Sus scrofa RPE – Ribulose-phosphate 3-epimerase

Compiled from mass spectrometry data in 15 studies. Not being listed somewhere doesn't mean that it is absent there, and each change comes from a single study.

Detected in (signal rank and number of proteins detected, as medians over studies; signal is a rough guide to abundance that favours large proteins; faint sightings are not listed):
  lung: #840 of 4600 (1 study)
  artery: #660 of 2100 (1 study)
  fermented sausage (Sus scrofa with Lactococcus lactis): #780 of 1900 (1 study)
  liver: #1400 of 5600 (1 study)
  pancreatic ductal organoids: #1800 of 8300 (1 study)
  IPEC-J2 cells: #930 of 2000 (1 study)
  IPEC-J2 cells (Sus scrofa with Salmonella enterica): #980 of 2100 (1 study)
  pancreas: #2100 of 6500 (2 studies, 1500 to 2600)
  sperm: #1200 of 1800 (1 study)
  distal colon: #1700 of 3200 (1 study)
  lung lower lobe: #1800 of 3200 (1 study)
  lung upper lobe: #1800 of 2900 (1 study)
  airway leukocytes: #1700 of 2400 (1 study)
  cerebral cortex: #2300 of 4600 (1 study)
  caudate nucleus: #2600 of 5100 (1 study)
  endometrium: #2900 of 5100 (1 study)
  lung: #2700 of 4200 (2 studies, 1500 to 4000)